**Ephrin-B2a (efnb2a) in Danio rerio**

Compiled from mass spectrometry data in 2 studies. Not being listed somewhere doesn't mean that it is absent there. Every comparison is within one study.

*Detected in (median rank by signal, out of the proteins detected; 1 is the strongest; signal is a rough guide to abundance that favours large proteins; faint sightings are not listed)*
• PAC2 cells  #2500 of 6400 (1 study)
• embryo  #3200 of 7700 (1 study)

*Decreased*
• zebrafish PAC2 embryonic cell line cultured cells | day 18 (early stationary phase) vs day 7 (mid-exponential phase) | 1.5-fold (n=3)